**CobW/P47K family protein (PP_4639) in Pseudomonas putida [Q88E29]**

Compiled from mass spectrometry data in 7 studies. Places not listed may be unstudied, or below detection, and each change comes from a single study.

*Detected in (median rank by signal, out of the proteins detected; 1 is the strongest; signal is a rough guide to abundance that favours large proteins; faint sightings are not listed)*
  cultured cells  rank 640 of 1800 (7 studies, 520 to 940)

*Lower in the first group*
  acetate-evolved clone vs parental strain, both grown in 100 mM acetate [genome-reduced Pseudomonas putida KT2440 SEM1.4 cells grown on acetate minimal medium]: 2.9x (n=4)
  gacA E197K and fabB L77P double mutant vs parental strain, both grown in 100 mM acetate [genome-reduced Pseudomonas putida KT2440 SEM1.4 cells grown on acetate minimal medium]: 2x (n=4)